Title: Nkapd1 (NKAP domain containing 1) in Mus musculus

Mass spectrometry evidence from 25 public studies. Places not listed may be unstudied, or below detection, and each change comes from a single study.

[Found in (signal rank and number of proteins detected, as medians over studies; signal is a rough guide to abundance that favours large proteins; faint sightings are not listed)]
- small intestine	#1000 of 5200 (1 study)
- gonadal adipose tissue	#1400 of 6400 (1 study)
- subcutaneous white adipose tissue	#1500 of 6100 (1 study)
- large intestine	#1700 of 7300 (1 study)
- stomach	#1900 of 7100 (1 study)
- Th2 cells	#3300 of 7200 (1 study)
- neural progenitor cells	#3100 of 6300 (1 study)
- lung	#3900 of 8300 (2 studies, 1700 to 6200)
- kidney glomerulus	#4400 of 8800 (1 study)
- CD8+ T cells	#3800 of 6800 (3 studies, 730 to 4500)
- ML-1 cells	#4100 of 7100 (1 study)
- embryonic stem cells	#4200 of 6800 (3 studies, 2100 to 4500)
- pluripotent stem cells	#4500 of 7000 (1 study)
- hepatoma cells	#5400 of 8600 (1 study)
- cortical neurons	#5400 of 8600 (1 study)
- B cells	#5100 of 7500 (1 study)
- embryonic fibroblasts	#5700 of 9000 (1 study)

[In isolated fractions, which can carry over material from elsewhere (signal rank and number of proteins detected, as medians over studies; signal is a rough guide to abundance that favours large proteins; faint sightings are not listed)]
- embryonic stem cells, chromatin	#1300 of 5400 (2 studies, 730 to 1900)
- gonadal white adipocytes, culture medium	#1600 of 6900 (1 study)

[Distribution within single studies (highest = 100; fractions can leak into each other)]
- brain 100, small intestine 70, gonadal adipose tissue 61, liver 59, down to spleen 10

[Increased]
- activated vs naive [primary B cells from mouse lymph nodes]: 5× (n=3)
- anti-CD40 + IL-4 (40 h) vs naive [B cells purified from lymph nodes of adult C57BL/6 mice]: 2.7× (n=3)
- anti-IgM + anti-CD40 (40 h) vs naive [B cells purified from lymph nodes of adult C57BL/6 mice]: 1.9× (n=3)
- anti-IgM + anti-CD40 + IL-4 (40 h) vs naive [B cells purified from lymph nodes of adult C57BL/6 mice]: 2.4× (n=3)
- anti-IgM + IL-4 (40 h) vs naive [B cells purified from lymph nodes of adult C57BL/6 mice]: 3.1× (n=3)
- wild-type Citrobacter rodentium infection vs uninfected [intestinal epithelial cells isolated from the colon of mice]: 1.7× (n=2)

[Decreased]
- 48 h vs 0 h [mouse embryonic stem cell-derived gastruloids]: quantified only in 0 h (n=3)
- 72 h vs 0 h [mouse embryonic stem cell-derived gastruloids]: quantified only in 0 h (n=3)
- 96 h vs 0 h [mouse embryonic stem cell-derived gastruloids]: quantified only in 0 h (n=3)
- fluvastatin pre-treatment vs none, both LPS + IL-4 in cholesterol-free medium [splenic B cells from adult C57BL/6J mice]: 1.9× (n=4)

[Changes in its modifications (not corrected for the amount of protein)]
- S184 phosphorylation (E9PUQ3): EPO vs untreated, wild-type JAK2 [mouse Ba/F3 pro-B cells expressing JAK2]: 2.1× higher (n=4)
- S184 phosphorylation (E9PUQ3): ruxolitinib and EPO vs EPO alone, wild-type JAK2 [mouse Ba/F3 pro-B cells expressing JAK2]: 2.1× lower (n=4)
- S184 phosphorylation (E9PUQ3): Ybx1 shRNA knockdown vs non-targeting shRNA [mouse Ba/F3 pro-B cells expressing JAK2 V617F]: 2.1× higher (n=4)
- S185 phosphorylation (E9PUQ3): ruxolitinib and EPO vs EPO alone, wild-type JAK2 [mouse Ba/F3 pro-B cells expressing JAK2]: 2.5× lower (n=4)
- S185 phosphorylation (E9PUQ3): Ybx1 shRNA knockdown vs non-targeting shRNA [mouse Ba/F3 pro-B cells expressing JAK2 V617F]: 1.7× higher (n=4)
- S185 phosphorylation (D3Z5E5): 32 °C vs 37 °C, both in 350 mOsm/l medium [quiescent primary lung fibroblasts from mice, grown to confluence in culture]: 1.7× higher (n=2)